## ABO (ABO, alpha 1-3-N-acetylgalactosaminyltransferase and alpha 1-3-galactosyltransferase) in Macaca mulatta

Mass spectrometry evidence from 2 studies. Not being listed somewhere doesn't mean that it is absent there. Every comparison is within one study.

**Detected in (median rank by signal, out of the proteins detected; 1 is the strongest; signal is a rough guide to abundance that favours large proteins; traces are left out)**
seminal plasma: rank 1100 of 1600 (1 study)
stomach: rank 2600 of 6600 (1 study)
cecum: rank 3700 of 6500 (1 study)
ileocecum: rank 3400 of 5300 (1 study)